Title: SLC30A3 – Probable proton-coupled zinc antiporter SLC30A3 in Homo sapiens [Q99726]

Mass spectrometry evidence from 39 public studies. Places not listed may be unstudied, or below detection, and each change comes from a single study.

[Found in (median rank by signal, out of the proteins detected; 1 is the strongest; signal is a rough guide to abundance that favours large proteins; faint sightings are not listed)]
- temporal cortex  rank 630 of 4800 (2 studies, 590 to 660)
- perirhinal cortex  rank 640 of 4900 (1 study)
- temporal lobe  rank 680 of 3800 (1 study)
- CA1 region of hippocampus  rank 810 of 5300 (1 study)
- entorhinal cortex  rank 830 of 4800 (1 study)
- cerebral cortex  rank 1100 of 5500 (5 studies, 500 to 3300)
- frontal cortex  rank 1000 of 3900 (4 studies, 770 to 1600)
- premotor cortex  rank 1100 of 3700 (1 study)
- brain  rank 1200 of 4300 (4 studies, 130 to 2800)
- parietal cortex  rank 1200 of 3700 (1 study)
- hippocampus  rank 1700 of 4800 (3 studies, 680 to 2600)
- dentate gyrus  rank 1900 of 4900 (1 study)
- prefrontal cortex  rank 2000 of 5000 (2 studies, 620 to 3500)
- germinal vesicle oocytes  rank 2300 of 6000 (1 study)
- 2-cell embryo  rank 2400 of 6100 (1 study)
- occipital cortex  rank 2200 of 3800 (1 study)
- white matter  rank 3100 of 6900 (1 study)
- sperm  rank 3000 of 4500 (4 studies, 1600 to 3300)
- cardiac organoids  rank 3800 of 6600 (1 study)
- COR-L24 cells  rank 5500 of 8500 (1 study)
- iPSC-derived cardiomyocytes  rank 5600 of 8500 (2 studies, 4100 to 7100)

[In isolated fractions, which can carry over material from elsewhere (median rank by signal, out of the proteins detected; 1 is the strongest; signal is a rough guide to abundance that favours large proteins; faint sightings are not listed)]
- prefrontal cortex, small extracellular vesicles  rank 150 of 510 (1 study)
- middle frontal gyrus, membranes  rank 420 of 1700 (1 study)
- neuroblastoma xenograft, plasma membrane  rank 1100 of 4200 (1 study)
- angular gyrus, Sarkosyl-soluble fraction  rank 1200 of 4000 (1 study)
- angular gyrus, sarkosyl-insoluble fraction  rank 2000 of 7500 (1 study)

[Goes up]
- cultured human cells (FamC set); Torin plus ATR inhibitor vs Torin alone: 2.8x (n=4)
- lysosomes purified from human HEK293T cells; LYSET knockout vs wild type: 2.1x (n=3)
- monocyte-derived myeloid cells from healthy human blood donors; CAF-induced MDSC vs immature dendritic cells: quantified only in CAF-induced MDSC (n=3)

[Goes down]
- laser-microdissected grey matter of temporal cortex from human post-mortem brain; semantic dementia vs non-demented controls: 2.2x (n=22)

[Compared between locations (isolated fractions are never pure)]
- extracellular vesicles isolated by density gradient from postmortem brain tissue of individuals with Alzheimer's disease; density fraction 4 (endo-lysosomal-enriched EVs) vs fraction 1 (plasma membrane-enriched EVs): 1.8x higher (n=8)
- Homo sapiens prefrontal cortex; large EVs vs small EVs, both from non-demented controls: 12x lower (n=3, technical repeats)

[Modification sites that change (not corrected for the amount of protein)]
- S27 phosphorylation (Q99726): human pluripotent stem cells differentiating into cerebral organoids; 1 day vs 0 min of differentiation: 1.6x lower (n=4)
- S27 phosphorylation (Q99726): human pluripotent stem cells differentiating into cerebral organoids; 4 days vs 0 min of differentiation: 2.7x lower (n=4)
- S27 phosphorylation (Q99726): human pluripotent stem cells differentiating into cerebral organoids; 8 days vs 0 min of differentiation: 2.9x lower (n=4)